== Bacillus subtilis ydaP (Putative thiamine pyrophosphate-containing protein YdaP) [P96591] ==

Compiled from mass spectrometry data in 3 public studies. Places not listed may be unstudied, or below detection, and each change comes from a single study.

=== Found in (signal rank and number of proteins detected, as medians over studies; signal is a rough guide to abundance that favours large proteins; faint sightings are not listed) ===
- pellicle biofilm: #680 of 2500 (1 study)
- cultured cells: #1100 of 1900 (2 studies)

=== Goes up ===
- 75 g/L surfactin (10 min) vs untreated — Bacillus subtilis strain 168 (KM0) cells grown in mineral salt medium — 1.8x (n=3)
- 15 min at 54 °C vs before heat shock, wild type — Bacillus subtilis cultures grown in LB medium at 37 °C — 6x (n=3)
- 30 min at 54 °C vs before heat shock, wild type — Bacillus subtilis cultures grown in LB medium at 37 °C — 8x (n=3)
- 60 min at 54 °C vs before heat shock, wild type — Bacillus subtilis cultures grown in LB medium at 37 °C — 7.2x (n=3)
- 15 min at 54 °C vs before heat shock, ymcA deletion — Bacillus subtilis cultures grown in LB medium at 37 °C — 4.8x (n=3); this study has 2 more such comparisons
- transition phase vs late exponential phase, wild type — Bacillus subtilis 168 cells grown in LB — 3.3x (n=4)
- transition phase vs late exponential phase, ymcA deletion — Bacillus subtilis 168 cells grown in LB — 3.7x (n=4)
- transition phase vs late exponential phase, (p)ppGpp0 mutant — Bacillus subtilis 168 cells grown in LB — 7.8x (n=4)
- transition phase vs late exponential phase, (p)ppGpp0 ymcA double mutant — Bacillus subtilis 168 cells grown in LB — 8x (n=4)

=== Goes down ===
- ymcA deletion vs (p)ppGpp0 parent, late exponential phase — Bacillus subtilis 168 cells grown in LB — 2.5x (n=4)
- 20 h vs 8 h of biofilm growth — pellicle biofilm of Bacillus subtilis NCIB 3610 — 4.3x (n=3)
- 32 h vs 8 h of biofilm growth — pellicle biofilm of Bacillus subtilis NCIB 3610 — 3x (n=3)